Os09g0515800 – Os09g0515800 protein, Oryza sativa [A0A0P0XPR3]

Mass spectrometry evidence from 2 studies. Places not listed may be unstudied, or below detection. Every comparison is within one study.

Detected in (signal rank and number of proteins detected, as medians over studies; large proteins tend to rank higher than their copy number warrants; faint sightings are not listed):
seed: no. 2600 of 6000 (1 study)
leaf: no. 5100 of 7500 (1 study)

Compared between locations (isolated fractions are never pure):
Oryza sativa | seed vs leaf | 4x higher (n=3)